== Saccharomyces cerevisiae DOA4 (Ubiquitin carboxyl-terminal hydrolase 4) ==

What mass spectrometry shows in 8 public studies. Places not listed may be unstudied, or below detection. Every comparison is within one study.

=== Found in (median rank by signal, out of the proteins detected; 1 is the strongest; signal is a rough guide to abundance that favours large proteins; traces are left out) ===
cultured cells	no. 2100 of 4500 (4 studies, 960 to 3700)

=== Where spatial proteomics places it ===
endosome	yeast cells

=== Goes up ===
wild-type Saccharomyces cerevisiae cells grown in SCD medium; tunicamycin (4 h) vs untreated, in rpn4 deletion cells: 7.4x (n=4)

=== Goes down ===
clarified lysate of Saccharomyces cerevisiae BY4742 cells from log-phase culture; desiccated and rehydrated soluble fraction vs total lysate: 1.6x (n=3)

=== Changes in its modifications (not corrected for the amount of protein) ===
S404 phosphorylation (P32571): Saccharomyces cerevisiae wild-type cells grown in synthetic dextrose complete medium; nitrogen starvation vs exponential growth, wild type: 1.7x lower (n=6)
S414 phosphorylation (P32571): Saccharomyces cerevisiae cells grown in synthetic dextrose complete medium; rapamycin for 1 h vs untreated, in npr1 deletion cells: 1.9x higher (n=3)
S414 phosphorylation (P32571): Saccharomyces cerevisiae cells grown in SD medium; PKA inhibitor vs untreated, in exponential growth: 2.5x higher (n=3)
S414 phosphorylation (P32571): Saccharomyces cerevisiae wild-type cells grown in synthetic dextrose complete medium; nitrogen starvation vs exponential growth, wild type: 2.7x higher (n=6)
S496 phosphorylation (P32571): Saccharomyces cerevisiae cells grown in synthetic dextrose complete medium; rapamycin for 1 h vs untreated, in npr1 deletion cells: 1.5x higher (n=3)
S498 phosphorylation (P32571): Saccharomyces cerevisiae cells grown in synthetic dextrose complete medium; rapamycin for 1 h vs untreated, in npr1 deletion cells: 2.7x higher (n=3)
T502 phosphorylation (P32571): Saccharomyces cerevisiae cells grown in synthetic dextrose complete medium; rapamycin for 1 h vs untreated, in npr1 deletion cells: 3.1x higher (n=3)
T502 phosphorylation (P32571): Saccharomyces cerevisiae cells grown in SD medium; PKA inhibitor vs untreated, in exponential growth: 5x higher (n=3)
T502 phosphorylation (P32571): Saccharomyces cerevisiae cells grown in SD medium; 8 days of starvation vs exponential growth, both untreated: 7x higher (n=3)
T502 phosphorylation (P32571): Saccharomyces cerevisiae cells grown in SD medium; heat shock vs exponential growth, both untreated: 4.1x higher (n=3)